PS 18:0_20:2

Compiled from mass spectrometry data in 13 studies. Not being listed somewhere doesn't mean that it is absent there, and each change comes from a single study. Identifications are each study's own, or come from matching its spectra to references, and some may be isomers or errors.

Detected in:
- 1771 cells (Canis lupus familiaris); 1 study
- 17CM98 cells (Canis lupus familiaris); 1 study
- Abram cells (Canis lupus familiaris); 1 study
- Angus cells (Canis lupus familiaris); 1 study
- Bliley cells (Canis lupus familiaris); 1 study
- C2 cells (Canis lupus familiaris); 1 study
- CML10C2 cells (Canis lupus familiaris); 1 study
- CML6M cells (Canis lupus familiaris); 1 study
- CMT12 cells (Canis lupus familiaris); 1 study
- CMT27 cells (Canis lupus familiaris); 1 study
- CTAC cells (Canis lupus familiaris); 1 study
- Cindy-HSA cells (Canis lupus familiaris); 1 study
- D17 cells (Canis lupus familiaris); 1 study
- DH82 cells (Canis lupus familiaris); 1 study
- Den-HSA cells (Canis lupus familiaris); 1 study
- Gracie cells (Canis lupus familiaris); 1 study
- HMPOS cells (Canis lupus familiaris); 1 study
- Jones cells (Canis lupus familiaris); 1 study
- Kinsey cells (Canis lupus familiaris); 1 study
- McKinley cells (Canis lupus familiaris); 1 study
- Moresco cells (Canis lupus familiaris); 1 study
- Nike cells (Canis lupus familiaris); 1 study
- OS24 cells (Canis lupus familiaris); 1 study
- OSA8 cells (Canis lupus familiaris); 1 study
- PARKS cells (Canis lupus familiaris); 1 study
- SB cells (Canis lupus familiaris); 1 study
- STSA-1 cells (Canis lupus familiaris); 1 study
- Tyler1 cells (Canis lupus familiaris); 1 study
- Tyler2 cells (Canis lupus familiaris); 1 study
- Yamane cells (Canis lupus familiaris); 1 study
- whole body (Haemonchus contortus); 1 study
- HEK293 cells (Homo sapiens); 1 study
- tongue (Homo sapiens); 1 study
- A375 cells (Homo sapiens); 1 study
- U2OS cells (Homo sapiens); 1 study
- MIA PaCa-2 cells (Homo sapiens); 1 study
- blood (Homo sapiens); 1 study
- RCC4 cells (Homo sapiens); 1 study
- adrenal gland (Mus musculus); 1 study
- small intestine (Mus musculus); 1 study
- liver (Mus musculus); 1 study
- lung airways (Mus musculus); 1 study
- cerebrum (Mus musculus); 1 study
- spinal cord (Mus musculus); 1 study
- bone marrow-derived macrophages (Mus musculus); 1 study

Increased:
- Fads2 knockout vs wild type, in adrenal gland of 8-10 week old male C57BL/6J mice: 3.3x (n=3)
- chronic 10% CCl4 vs olive oil control, in liver of adult male mice: 1.8x (n=6)

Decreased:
- sulfatide deficiency vs control, in cerebrum of adult CST fl/fl mice: 1.7x (n=6)